# Mus musculus Lrrc9 Leucine-rich repeat-containing protein 9

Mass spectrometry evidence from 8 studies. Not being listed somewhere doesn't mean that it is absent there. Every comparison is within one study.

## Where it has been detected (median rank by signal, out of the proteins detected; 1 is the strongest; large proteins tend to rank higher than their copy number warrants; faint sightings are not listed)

* C2C12 myoblasts [no. 230 of 1700 (1 study)]
* cortical GFP-negative cells [no. 1300 of 3900 (2 studies, 790 to 1900)]
* IMG microglial cells [no. 2000 of 8300 (1 study)]
* kidney tubules [no. 3400 of 6600 (1 study)]
* heart [no. 3400 of 6000 (1 study)]
* testis [no. 4900 of 7200 (2 studies, 3900 to 5900)]

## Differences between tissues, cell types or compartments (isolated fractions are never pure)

* Mus musculus; GFP-positive interneurons vs GFP-negative cells, both sham: 2.1-fold lower (n=6)